cars (Cysteinyl-tRNA synthetase) in Danio rerio

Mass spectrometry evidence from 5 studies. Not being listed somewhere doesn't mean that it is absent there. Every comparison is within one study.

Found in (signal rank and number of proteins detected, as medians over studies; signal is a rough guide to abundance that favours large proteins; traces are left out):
embryo; rank 1400 of 7700 (1 study)
larva; rank 1300 of 3700 (2 studies, 790 to 1800)
ventricle; rank 2400 of 5000 (1 study)
atrium; rank 2500 of 5300 (1 study)
larval trunk; rank 3100 of 5700 (1 study)

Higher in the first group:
eif2b3 knockout vs wild type, in deyolked whole zebrafish larvae: 1.4× (n=3)